**FAP162 (Flagellar associated protein) in Chlamydomonas reinhardtii**

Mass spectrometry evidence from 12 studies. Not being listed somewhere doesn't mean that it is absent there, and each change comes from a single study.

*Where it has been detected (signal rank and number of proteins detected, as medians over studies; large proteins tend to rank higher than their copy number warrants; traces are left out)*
- cultured cells  #140 of 1900 (9 studies, middle half 70 to 180)

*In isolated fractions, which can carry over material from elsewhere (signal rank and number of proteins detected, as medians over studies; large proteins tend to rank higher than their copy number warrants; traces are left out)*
- cilia  #62 of 940 (1 study)
- cultured cells, culture medium  #110 of 690 (1 study)
- flagella, membrane and matrix  #100 of 560 (1 study)
- cultured cells, extracellular vesicles  #300 of 1400 (1 study)

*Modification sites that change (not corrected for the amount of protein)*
- S165 phosphorylation (CHLRE_05g233050v5): Chlamydomonas reinhardtii cells grown photoautotrophically in TP medium (strains CC-124, CC-125 and CC-4375 IFT46::YFP) | high light for 24 h vs normal light | 5.8x lower (n=12)